**Arabidopsis thaliana 3-oxo-5-alpha-steroid 4-dehydrogenase (DUF1295) (At1g18180)**

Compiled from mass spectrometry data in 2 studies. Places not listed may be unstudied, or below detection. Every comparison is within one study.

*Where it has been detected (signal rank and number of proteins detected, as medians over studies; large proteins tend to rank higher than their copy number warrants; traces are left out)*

  seed	no. 4300 of 7800 (1 study)

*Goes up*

  seeds of Arabidopsis thaliana accession Cvi-0 vs seeds of Arabidopsis thaliana accession Col-0; Cvi-0 vs Col-0, imbibed seeds, monosomal fraction: 9.6× (n=3)
  seeds of Arabidopsis thaliana accession Cvi-0 vs seeds of Arabidopsis thaliana accession Col-0; Cvi-0 vs Col-0, imbibed seeds, polysomal fraction: 3.1× (n=3)

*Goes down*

  seeds of Arabidopsis thaliana accession Col-0; imbibed (48 h) vs after-ripened seeds, monosomal fraction: 10× (n=3)
  seeds of Arabidopsis thaliana accession Col-0; imbibed (48 h) vs freshly harvested seeds, polysomal fraction: 4.6× (n=3)